# Homo sapiens LECT1 (Leukocyte cell-derived chemotaxin 1)

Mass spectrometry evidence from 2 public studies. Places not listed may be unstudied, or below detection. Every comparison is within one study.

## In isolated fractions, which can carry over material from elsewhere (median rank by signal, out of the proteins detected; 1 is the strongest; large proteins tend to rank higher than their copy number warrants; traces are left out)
- Man-13 embryonic stem cells, culture medium	rank 510 of 2300 (1 study)

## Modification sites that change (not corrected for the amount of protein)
- S11 phosphorylation (E9PKI9): 1 day vs 0 min of differentiation, in human pluripotent stem cells differentiating into cerebral organoids: 1.8x lower (n=4)
- S11 phosphorylation (E9PKI9): 4 days vs 0 min of differentiation, in human pluripotent stem cells differentiating into cerebral organoids: 2.5x lower (n=4)
- S11 phosphorylation (E9PKI9): 8 days vs 0 min of differentiation, in human pluripotent stem cells differentiating into cerebral organoids: 2.3x lower (n=4)